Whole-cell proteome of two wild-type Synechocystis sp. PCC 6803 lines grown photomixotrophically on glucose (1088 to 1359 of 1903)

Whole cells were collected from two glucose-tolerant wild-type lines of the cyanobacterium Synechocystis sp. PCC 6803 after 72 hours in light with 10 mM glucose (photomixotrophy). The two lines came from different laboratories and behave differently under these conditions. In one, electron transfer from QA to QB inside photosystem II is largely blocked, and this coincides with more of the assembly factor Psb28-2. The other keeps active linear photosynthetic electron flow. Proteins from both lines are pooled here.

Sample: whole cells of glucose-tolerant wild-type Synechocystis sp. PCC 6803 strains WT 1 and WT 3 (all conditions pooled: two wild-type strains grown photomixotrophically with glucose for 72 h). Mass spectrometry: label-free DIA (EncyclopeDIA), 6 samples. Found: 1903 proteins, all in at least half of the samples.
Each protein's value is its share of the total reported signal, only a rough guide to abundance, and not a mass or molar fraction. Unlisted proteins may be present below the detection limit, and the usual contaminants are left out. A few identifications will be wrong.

gene	description	abundance (ppm)
pyrB	Aspartate carbamoyltransferase catalytic subunit	38
sll7044	Sll7044 protein	38
ureA	Urease subunit gamma	37
ssl2781	Ssl2781 protein	37
slr1196	Slr1196 protein	37
gtr	Glucose transport protein	37
sucD	Succinyl-CoA synthetase	37
kaiB3	Circadian clock protein KaiB3	37
sll1254	UPF0053 protein sll1254	37
kdpB	Potassium-transporting ATPase ATP-binding subunit	37
slr0619	Slr0619 protein	37
glcD	Glycolate oxidase subunit GlcD	37
nrdA	Ribonucleoside-diphosphate reductase subunit alpha	37
sll8049	Type I site-specific deoxyribonuclease chain R	37
bcp	thioredoxin-dependent peroxiredoxin	37
sll0147	Sll0147 protein	36
tsaE	tRNA threonylcarbamoyladenosine biosynthesis protein TsaE	36
glnH	Glutamine-binding protein	36
slr1208	Short-chain alcohol dehydrogenase family	36
slr1571	Slr1571 protein	36
sll0412	UPF0754 thylakoid membrane protein sll0412	36
rimM	Ribosome maturation factor RimM	36
slr1428	Slr1428 protein	36
sll0068	Sll0068 protein	35
sll0487	Sll0487 protein	35
slr0658	Slr0658 protein	35
slr0420	Slr0420 protein	35
ctpB	Carboxyl-terminal-processing protease	35
slr1063	Slr1063 protein	35
pyrD	Dihydroorotate dehydrogenase (quinone)	35
folB	Probable dihydroneopterin aldolase	35
ssr2047	Ssr2047 protein	35
slr1393	histidine kinase	35
slr0842	Slr0842 protein	35
slr6097	Type I site-specific deoxyribonuclease	34
ycf45	Ycf45 protein	34
slr1391	Slr1391 protein	34
slr1260	Slr1260 protein	34
slr1717	Uncharacterized protein slr1717	34
slr1065	Slr1065 protein	34
slr0111	Slr0111 protein	34
folC	tetrahydrofolate synthase	34
rnz	Ribonuclease Z	34
slr6102	Type I restriction enzyme endonuclease subunit	34
sll0777	Sll0777 protein	34
proA2	Gamma-glutamyl phosphate reductase 2	34
slr0251	ABC transporter	34
sll0630	Sll0630 protein	33
sll1151	Sll1151 protein	33
sll1634	Sll1634 protein	33
sll0858	Sll0858 protein	33
slr1407	Slr1407 protein	33
slr1110	Slr1110 protein	33
sll1489	Sll1489 protein	33
P74174		33
slr1753	Slr1753 protein	33
mfd	Transcription-repair-coupling factor	33
slr0871	Slr0871 protein	33
slr1024	Slr1024 protein	33
sll0860	Sll0860 protein	33
cydA	Cytochrome oxidase d subunit I	33
clpX	ATP-dependent Clp protease ATP-binding subunit ClpX	33
slr1413	Slr1413 protein	33
slr0440	Slr0440 protein	33
sll1886	Sll1886 protein	33
glpD	Glycerol-3-phosphate dehydrogenase	33
pth	Peptidyl-tRNA hydrolase	32
slr1073	Slr1073 protein	32
slr0503	Ycf66-like protein	32
crtB	15-cis-phytoene synthase	32
nadK2	NAD kinase 2	32
ssl2009	Thylakoid membrane protein ssl2009	32
slr8023	Carboxylic ester hydrolase	32
sll1466	Sll1466 protein	32
slr1659	Slr1659 protein	32
slr0589	Slr0589 protein	32
sll0396	OmpR subfamily	32
phaP	Phasin PhaP	31
sll1925	Sll1925 protein	31
ureG	Urease accessory protein UreG	31
ndhD1	NAD(P)H-quinone oxidoreductase chain 4-1	31
sll0048	Sll0048 protein	31
proC	Pyrroline-5-carboxylate reductase	31
slr1800	Slr1800 protein	31
slr0250	Slr0250 protein	31
gmk	Guanylate kinase	30
slr0516	Uncharacterized protein slr0516	30
ams1	Alpha-mannosidase	30
slr0312	NarL subfamily	30
sll1387	Sll1387 protein	30
sepF	Cell division protein SepF	30
slr2060	Slr2060 protein	30
slr1915	Slr1915 protein	30
sll1334	histidine kinase	30
sll0415	Uncharacterized ABC transporter ATP-binding protein sll0415	30
sll1071	Sll1071 protein	29
ssr6048	Ssr6048 protein	29
uppS	Isoprenyl transferase	29
sll1107	Sll1107 protein	29
cpcE	Phycocyanobilin lyase subunit alpha	29
sll0414	Sll0414 protein	29
srrA	SrrA	29
bioD	ATP-dependent dethiobiotin synthetase BioD	29
sll0886	Sll0886 protein	29
slr6013	Slr6013 protein	29
slr1467	Precorrin isomerase	29
sll5075	Sll5075 protein	29
sll0563	Sll0563 protein	28
slr1411	Putative nickel insertion protein	28
slr2047	PhoH-like protein	28
sll0413	Sll0413 protein	28
sll1620	Sll1620 protein	28
sll1173	Sll1173 protein	28
sll0540	Sll0540 protein	28
sll0933	Sll0933 protein	28
slr0229	Uncharacterized oxidoreductase slr0229	28
sll1693	Sll1693 protein	28
sll1892	Sll1892 protein	28
icfG	Protein IcfG	27
slr1572	Slr1572 protein	27
slr1324	histidine kinase	27
slr1414	histidine kinase	27
sll0654	Alkaline phosphatase	27
slr1272	Slr1272 protein	27
sll0489	ABC transporter	27
coaBC	Coenzyme A biosynthesis bifunctional protein CoaBC	27
ycf46	Uncharacterized AAA domain-containing protein ycf46	27
slr0989	Probable transcriptional regulatory protein slr0989	27
sll1142	Sll1142 protein	27
slr0093	DnAJ-like protein slr0093	27
sll1888	Circadian input-output histidine kinase CikA	27
slr1870	Slr1870 protein	27
sll1534	Sll1534 protein	26
slr0765	Slr0765 protein	26
slr0110	Slr0110 protein	26
ski2	Antiviral protein	26
sll0723	Sll0723 protein	26
sll1687	Sll1687 protein	26
ssr2061	Probable glutaredoxin ssr2061	26
ssr1114	Ssr1114 protein	26
slr0468	Slr0468 protein	26
slr1508	Slr1508 protein	26
slr1712	Slr1712 protein	26
slr1846	Uncharacterized monothiol glutaredoxin ycf64-like	26
sll1399	Sll1399 protein	26
slr0362	Slr0362 protein	26
slr0930	Slr0930 protein	26
fur	Ferric uptake regulation protein	25
slr0439	Slr0439 protein	25
spkD	Serine/threonine-protein kinase D	25
sll0744	Sll0744 protein	25
bioF	Putative 8-amino-7-oxononanoate synthase	25
sll0925	Uncharacterized protein sll0925	25
ycf40	Ycf40 protein	25
tmk	Thymidylate kinase	25
slr0709	RutC family protein slr0709	25
ydiU	Protein nucleotidyltransferase YdiU	25
ssr3402	Uncharacterized protein ssr3402	25
bioB	Biotin synthase	25
slr1501	Slr1501 protein	25
slr1946	Slr1946 protein	25
slr0992	Putative tRNA (cytidine(34)-2'-O)-methyltransferase	25
slr0651	Slr0651 protein	24
slr1362	Slr1362 protein	24
menG	2-phytyl-1,4-naphtoquinone methyltransferase	24
slr1577	Slr1577 protein	24
preA	Prenyl transferase	24
phrA	Deoxyribodipyrimidine photo-lyase	24
aroK	Shikimate kinase	24
nrdR	Transcriptional repressor NrdR	24
slr0699	Slr0699 protein	24
sll5042	Sll5042 protein	24
slr1613	Slr1613 protein	24
sll1949	Sll1949 protein	24
slr1919	Uncharacterized protein slr1919	24
slr0031	Slr0031 protein	24
slr1916	Esterase	24
slr1353	Uncharacterized protein slr1353	24
sll0888	Sll0888 protein	24
slr0233	Thioredoxin-like protein slr0233	24
minC	Probable septum site-determining protein MinC	24
sll0418	2-methyl-6-phytyl-1,4-hydroquinone methyltransferase	23
sll1938	Sll1938 protein	23
slr0144	Slr0144 protein	23
ggt	Glutathione hydrolase proenzyme	23
slr0667	Slr0667 protein	23
gspF	General secretion pathway protein F	23
cph2	Phytochrome-like protein cph2	23
nhaS2	Na(+)/H(+) antiporter NhaS2	23
slr1762	Slr1762 protein	23
slr0971	Slr0971 protein	23
slr1195	Slr1195 protein	23
sll0659	Sll0659 protein	23
slr0678	Putative biopolymer transport protein ExbD	23
arsC	Glutaredoxin arsenate reductase	23
mltA	peptidoglycan lytic exotransglycosylase	23
slr1826	Slr1826 protein	23
sll1951	S-layer protein	23
sll6036	ParA family chromosome partitioning protein	22
sll0301	Sll0301 protein	22
ftsI	Penicillin-binding protein	22
slr0145	Slr0145 protein	22
def	Peptide deformylase	22
sll1461	Sll1461 protein	22
manA	Mannose-6-phosphate isomerase	22
slr0361	Uncharacterized RNA pseudouridine synthase slr0361	22
sll6010	Sll6010 protein	22
sll1524	Sll1524 protein	22
sll1884	Sll1884 protein	22
slr0695	Slr0695 protein	22
spoT	Probable guanosine-3',5'-bis(diphosphate) 3'-pyrophosphohydrolase	22
fni	Isopentenyl-diphosphate delta-isomerase	22
sll1880	UPF0047 protein sll1880	21
sbcC	Nuclease SbcCD subunit C	21
slr2071	Slr2071 protein	21
ftsH1	ATP-dependent zinc metalloprotease FtsH 1	21
sll0447	Sll0447 protein	21
sll7034	Sll7034 protein	21
slr2124	Short-chain alcohol dehydrogenase family	21
slr1189	Slr1189 protein	21
hflX	GTPase HflX	20
slr1721	Slr1721 protein	20
slr1395	Slr1395 protein	20
sll0501	Uncharacterized glycosyltransferase sll0501	20
slr1752	Slr1752 protein	20
slr1880	Slr1880 protein	20
slr1932	Slr1932 protein	20
slr0864	ABC transporter	20
proB	Glutamate 5-kinase	20
slr0427	CinA-like protein	20
sll0208	Aldehyde decarbonylase	20
gloB	Hydroxyacylglutathione hydrolase	20
sll0096	Sll0096 protein	20
ackA	Acetate kinase	20
sll0572	Sll0572 protein	20
sll0524	Sll0524 protein	20
livF	High-affinity branched-chain amino acid transport ATP-binding protein BraG	20
sll0410	Putative esterase sll0410	19
sll0008	Sll0008 protein	19
nhaS3	High-affinity Na(+)/H(+) antiporter NhaS3	19
slr1686	Slr1686 protein	19
sll5081	Sll5081 protein	19
sll1241	Sll1241 protein	19
slr6056	Slr6056 protein	19
sll0400	Uncharacterized protein sll0400	19
slr6103	Slr6103 protein	19
slr1243	Slr1243 protein	19
sll1686	Sll1686 protein	19
braG or livF	High-affinity branched-chain amino acid transport ATP-binding protein	19
sll1377	Beta-monoglucosyldiacylglycerol synthase	19
slr1704	Slr1704 protein	19
sll0638	Sll0638 protein	19
sll0931	Sll0931 protein	19
slr0897	Endoglucanase	18
cscK	Fructokinase	18
ccsB	Cytochrome c biogenesis protein CcsB	18
queF	NADPH-dependent 7-cyano-7-deazaguanine reductase	18
slr6096	Slr6096 protein	18
slr1177	Slr1177 protein	18
sll1469	Sll1469 protein	18
sll0640	Uncharacterized transporter sll0640	18
surE	5'-nucleotidase SurE	18
sll1902	Sll1902 protein	18
sll0596	Sll0596 protein	18
sll1220	Potential NAD-reducing hydrogenase subunit	18
sll1766	Uncharacterized protein sll1766	18
sll5066	Sll5066 protein	18
slr0184	Slr0184 protein	18
rffM	UDP-N-acetyl-D-mannosaminuronic acid transferase	18
queC	7-cyano-7-deazaguanine synthase	18
cikA	Circadian input-output histidine kinase CikA	18
slr1232	Slr1232 protein	18